# F44E2.3 – Uncharacterized protein F44E2.3 in Caenorhabditis elegans [P34433]

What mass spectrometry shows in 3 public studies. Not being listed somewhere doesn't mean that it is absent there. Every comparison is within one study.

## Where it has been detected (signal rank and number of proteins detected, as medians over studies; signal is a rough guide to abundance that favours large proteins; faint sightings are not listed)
- young adult [#2300 of 4900 (1 study)]
- whole animal [#2700 of 6000 (1 study)]

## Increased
- day 6 vs day 0, wild type [insoluble protein aggregates from Caenorhabditis elegans]: 4.1-fold (n=3)